LOC100279940 Eukaryotic aspartyl protease family protein, Zea mays

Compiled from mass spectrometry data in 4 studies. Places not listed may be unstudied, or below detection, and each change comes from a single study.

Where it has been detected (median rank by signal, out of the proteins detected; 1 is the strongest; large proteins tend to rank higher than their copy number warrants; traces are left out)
  root: rank 270 of 990 (3 studies, 120 to 1100)

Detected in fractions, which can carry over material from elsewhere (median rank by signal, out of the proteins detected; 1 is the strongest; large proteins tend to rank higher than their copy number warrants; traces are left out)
  root, soluble fraction: rank 200 of 1100 (1 study)

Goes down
  low nitrogen (10% N) vs high nitrogen (100% N) — roots of popcorn inbred line L80 (low nitrogen use efficiency) at V6 stage — 4.8x (n=3)